PA3342 (DUF2804 domain-containing protein), Pseudomonas aeruginosa

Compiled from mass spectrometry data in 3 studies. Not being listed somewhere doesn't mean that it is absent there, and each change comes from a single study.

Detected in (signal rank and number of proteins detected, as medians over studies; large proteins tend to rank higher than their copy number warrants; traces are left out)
cultured cells (Pseudomonas aeruginosa with Pseudomonas phage WCHPA-P1) | no. 2200 of 3400 (1 study)
cultured cells | no. 2600 of 4100 (1 study)

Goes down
Pseudomonas aeruginosa PAO1 cells | 10 µM D3 vs DMSO | 1.5-fold (n=4)